# AAPT2, Choline/ethanolaminephosphotransferase 2, Arabidopsis thaliana

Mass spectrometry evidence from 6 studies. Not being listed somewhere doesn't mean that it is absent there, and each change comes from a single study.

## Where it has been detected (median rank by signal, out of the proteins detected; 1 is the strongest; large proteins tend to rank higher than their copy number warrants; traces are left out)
* seed; no. 3700 of 7800 (1 study)
* root; no. 4000 of 6200 (4 studies, 2200 to 5200)

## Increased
* nitrogen starvation vs control with nitrogen [Arabidopsis thaliana Col-0 plants]: 1.9× (n=4)